**ZC3HAV1 (Zinc finger CCCH-type antiviral protein 1 isoform 1) in Sus scrofa**

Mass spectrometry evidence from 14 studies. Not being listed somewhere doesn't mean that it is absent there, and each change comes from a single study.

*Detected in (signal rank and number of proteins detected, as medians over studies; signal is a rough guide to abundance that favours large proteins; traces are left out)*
  granulosa cells | rank 1200 of 3100 (1 study)
  pancreatic ductal organoids | rank 2000 of 8300 (1 study)
  peripheral blood mononuclear cells | rank 1200 of 2800 (1 study)
  pancreas | rank 1800 of 6500 (2 studies, 1200 to 2400)
  proximal colon | rank 1400 of 3500 (1 study)
  cecum | rank 1500 of 3500 (1 study)
  lung | rank 2100 of 6100 (1 study)
  liver | rank 2200 of 5600 (1 study)
  lung | rank 2100 of 4600 (1 study)
  pituitary gland | rank 2600 of 6400 (1 study)
  anterior pituitary cells | rank 2600 of 6400 (1 study)
  lung lower lobe | rank 2000 of 3200 (1 study)
  right atrium | rank 2800 of 5200 (1 study)
  left atrium | rank 2800 of 5200 (1 study)
  right ventricle | rank 2900 of 5000 (1 study)
  left ventricle | rank 3000 of 5000 (1 study)

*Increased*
  6 months vs 0 months old, large-body Lijiang pigs — longissimus dorsi muscle of large-body Lijiang pigs — 2.2× (n=3)
  6 months vs 0 months old, small-body Lijiang pigs — longissimus dorsi muscle of small-body Lijiang pigs — 4.6× (n=3)